# Sus scrofa CAND1 (Cullin associated and neddylation dissociated 1) [F2Z5R6]

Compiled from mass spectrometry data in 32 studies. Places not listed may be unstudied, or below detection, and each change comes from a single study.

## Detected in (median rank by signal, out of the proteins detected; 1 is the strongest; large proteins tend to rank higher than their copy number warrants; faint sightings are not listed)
caudate nucleus — #200 of 5100 (1 study)
cerebral cortex — #230 of 4600 (1 study)
anterior pituitary cells — #350 of 6400 (1 study)
endometrium — #310 of 5100 (1 study)
pancreatic ductal organoids — #460 of 8300 (1 study)
lung upper lobe — #310 of 2900 (1 study)
lung lower lobe — #320 of 3200 (1 study)
peripheral blood mononuclear cells — #300 of 2800 (1 study)
airway leukocytes — #300 of 2400 (1 study)
small intestine submucosa — #230 of 1300 (1 study)
granulosa cells — #400 of 3700 (2 studies, 210 to 580)
lung — #490 of 4200 (2 studies, 320 to 650)
kidney — #440 of 3300 (1 study)
jejunum — #290 of 1300 (1 study)
pancreas — #640 of 6500 (2 studies, 560 to 710)
jejunum (Sus scrofa domesticus with Porcine epidemic diarrhea virus) — #280 of 1300 (1 study)
IPEC-J2 cells — #380 of 2000 (1 study)
IPEC-J2 cells (Sus scrofa with Salmonella enterica) — #420 of 2100 (1 study)
sperm — #400 of 1800 (1 study)
vocal fold — #380 of 1600 (1 study)
artery — #450 of 2100 (1 study)
left atrium — #740 of 5200 (1 study)
left ventricle — #760 of 5000 (1 study)
right atrium — #780 of 5200 (1 study)
breast — #530 of 2200 (1 study)
ileum — #690 of 3300 (1 study)
longissimus dorsi muscle — #880 of 5100 (1 study)
right ventricle — #900 of 5000 (1 study)
stomach fundus — #630 of 2400 (1 study)
liver — #810 of 3700 (2 studies, 780 to 850)
duodenum — #810 of 3500 (1 study)
sperm — #570 of 1700 (1 study)
stomach pylorus — #780 of 3000 (1 study)
proximal colon — #840 of 3500 (1 study)
jejunum — #860 of 3500 (1 study)
lung — #1000 of 4600 (1 study)
distal colon — #960 of 3200 (1 study)
heart left ventricle — #1100 of 3500 (1 study)
oocytes — #910 of 1700 (1 study)
heart — #840 of 1400 (1 study)
skeletal muscle — #1300 of 3000 (1 study)
cecum — #1500 of 3500 (1 study)

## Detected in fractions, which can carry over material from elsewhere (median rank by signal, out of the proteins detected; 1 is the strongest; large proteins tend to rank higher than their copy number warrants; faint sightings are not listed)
artery, decellularized extracellular matrix — #460 of 2400 (1 study)
liver, cytosol — #330 of 1300 (1 study)
breast, decellularized extracellular matrix — #350 of 1300 (1 study)
gastric parietal cells, tubulovesicles — #510 of 2400 (1 study)
gastric parietal cells, stimulation-associated vesicles — #610 of 2400 (1 study)

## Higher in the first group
abdominal sepsis with early APRV vs sham laparotomy [blood plasma of female Yorkshire pigs depleted of abundant proteins, 36 h into the experiment]: 3.5x (n=4)